## SAOUHSC_01889 (Riboflavin biosynthesis protein RibD) in Staphylococcus aureus [Q2FXF9]

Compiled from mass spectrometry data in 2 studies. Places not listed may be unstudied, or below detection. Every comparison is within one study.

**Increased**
* monensin-resistant mutant 2 vs susceptible parent strain, in Staphylococcus aureus USA300 JE2 strains grown in Mueller-Hinton broth: 1.5× (n=2)
* monensin-resistant mutant 3 vs susceptible parent strain, in Staphylococcus aureus USA300 JE2 strains grown in Mueller-Hinton broth: 1.6× (n=2)
* monensin-resistant mutant 4 vs susceptible parent strain, in Staphylococcus aureus USA300 JE2 strains grown in Mueller-Hinton broth: 1.9× (n=2)

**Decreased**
* A549 cell infection environment vs TSB medium, in ciprofloxacin-resistant Staphylococcus aureus (strain NCTC 8325 background): 13× (n=3)